# Tp53i11 (Tumor protein p53-inducible protein 11), Rattus norvegicus

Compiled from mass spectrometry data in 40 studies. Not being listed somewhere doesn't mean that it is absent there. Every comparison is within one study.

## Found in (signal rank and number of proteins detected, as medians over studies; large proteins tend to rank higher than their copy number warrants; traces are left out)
- cultured neuronal cells	#950 of 6300 (1 study)
- PC12 cells	#1200 of 3700 (2 studies, 740 to 1600)
- lung	#1600 of 6400 (2 studies, 1300 to 1900)
- glomerulus	#1600 of 6200 (1 study)
- cerebral cortex	#1300 of 3900 (1 study)
- medial prefrontal cortex	#1500 of 4500 (1 study)
- INS-1E cells	#1900 of 6300 (2 studies, 1600 to 2300)
- INS-1 832/13 cells	#1400 of 3200 (1 study)
- cortical neurons	#1500 of 3300 (2 studies, 950 to 2100)
- hippocampus	#2200 of 6400 (4 studies, 1200 to 5000)
- INS-1 cells	#2000 of 5000 (1 study)
- medial amygdala	#1900 of 4500 (1 study)
- lateral septum	#1900 of 3800 (1 study)
- thymus	#1900 of 3800 (1 study)
- primitive heart tube	#2700 of 7100 (1 study)
- frontal cortex	#2600 of 5800 (2 studies, 1100 to 4100)
- cerebellum molecular layer	#2400 of 5100 (1 study)
- spinal cord	#2700 of 6200 (3 studies, 2100 to 4300)
- brain	#2200 of 3900 (3 studies, 1700 to 2300)
- neocortex	#2100 of 3300 (1 study)
- heart primordium	#3200 of 7200 (1 study)
- neurointermediate lobe of pituitary	#3300 of 7400 (2 studies, 3100 to 3500)
- trigeminal ganglion	#2900 of 4800 (1 study)
- R28 cells	#2900 of 4200 (1 study)
- kidney tubules	#3800 of 5900 (1 study)
- left ventricle	#3800 of 5400 (1 study)

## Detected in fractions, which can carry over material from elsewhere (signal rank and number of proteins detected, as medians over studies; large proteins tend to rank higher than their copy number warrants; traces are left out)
- INS-1E cells, membranes	#1100 of 9300 (1 study)
- brain, synaptic vesicles	#840 of 3200 (1 study)

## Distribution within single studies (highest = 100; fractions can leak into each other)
- microvascular fragment spheroids 100, angiotumoroids 81, tumor cell spheroids 34
- fractions of INS-1E cells: membranes 100, whole 39, nucleus 25

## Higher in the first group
- angiotumoroids of primary rat breast tumor cells co-cultured with adipose-derived microvascular fragments in low-attachment culture vs spheroids of primary rat breast tumor cells grown in low-attachment culture | angiotumoroid (tumor cells plus microvascular fragments) vs tumor cell spheroid | 2.3× (n=4)
- liver of adult female Wistar rats | pregnancy (day 18 of gestation) vs non-pregnant | 3.5× (n=7)
- primary cells from DMBA-induced mammary tumours of female Wistar rats, expanded in culture | 3D spheroid culture vs 2D monolayer culture | 5× (n=5)

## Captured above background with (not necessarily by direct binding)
- streptavidin pull-downs of pacSph-labelled sphingolipid-protein complexes from Sgpl1-knockout rat Ins1E cells | UV crosslinking vs no UV, after pacSph labelling | 2.9× (n=4, technical repeats)

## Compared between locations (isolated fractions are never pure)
- Rattus norvegicus INS-1E cells | membrane fraction vs total lysate | 1.9× higher (n=3)
- Rattus norvegicus INS-1E cells | nucleus vs total lysate | 1.6× lower (n=3)
- Rattus norvegicus | kidney vs lung | 12× lower (n=8, technical repeats)
- Rattus norvegicus | tubules vs glomeruli, after ex vivo perifusion | 9.5× lower (n=3)